Title: GNPDA1 (Glucosamine-6-phosphate isomerase), Equus caballus [A0A9L0SZQ7]

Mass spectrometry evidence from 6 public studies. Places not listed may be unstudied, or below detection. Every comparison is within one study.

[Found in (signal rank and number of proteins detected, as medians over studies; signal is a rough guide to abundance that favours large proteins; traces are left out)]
- articular cartilage  no. 340 of 3000 (1 study)
- myofibroblasts  no. 750 of 3200 (1 study)
- superficial digital flexor tendon  no. 1200 of 4600 (1 study)
- endometrium  no. 790 of 2000 (1 study)
- common digital extensor tendon  no. 1200 of 3800 (1 study)
- deep digital flexor tendon  no. 1300 of 3900 (1 study)
- right atrium  no. 1700 of 3900 (2 studies, 960 to 2400)
- left atrium  no. 1700 of 3800 (2 studies, 1200 to 2300)
- left ventricle  no. 1700 of 3600 (2 studies, 820 to 2600)
- right ventricle  no. 2200 of 4600 (1 study)